## Vitis vinifera VIT_09s0002g02560 (60S ribosomal protein L28-2)

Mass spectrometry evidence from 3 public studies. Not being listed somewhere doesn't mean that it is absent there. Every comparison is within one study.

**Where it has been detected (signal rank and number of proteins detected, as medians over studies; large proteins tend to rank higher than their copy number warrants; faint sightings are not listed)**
leaf petiole (Vitis vinifera with Grapevine red blotch virus) — no. 65 of 4000 (1 study)
leaf petiole — no. 76 of 3900 (1 study)
young leaf (Vitis vinifera with Grapevine red blotch virus) — no. 180 of 2400 (1 study)
young leaf — no. 180 of 2400 (1 study)
leaf (Vitis vinifera with Grapevine red blotch virus) — no. 330 of 3000 (1 study)
leaf — no. 370 of 2900 (1 study)
berry skin (Vitis vinifera with Vitis berlandieri with Vitis riparia) — no. 330 of 1000 (1 study)
berry skin — no. 390 of 1000 (1 study)
berry skin (Vitis vinifera with Vitis labrusca) — no. 570 of 820 (1 study)
berry mesocarp — no. 790 of 1400 (1 study)

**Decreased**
berry mesocarp of Niagara Rosada grapevine | post-veraison vs veraison | 1.8x (n=3)